**USP33, Ubiquitin specific peptidase 33, Sus scrofa**

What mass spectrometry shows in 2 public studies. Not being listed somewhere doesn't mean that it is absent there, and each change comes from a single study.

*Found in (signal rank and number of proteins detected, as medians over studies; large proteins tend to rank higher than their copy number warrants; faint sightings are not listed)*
- granulosa cells | #1000 of 4300 (1 study)
- duodenum | #1700 of 3500 (1 study)
- jejunum | #1900 of 3500 (1 study)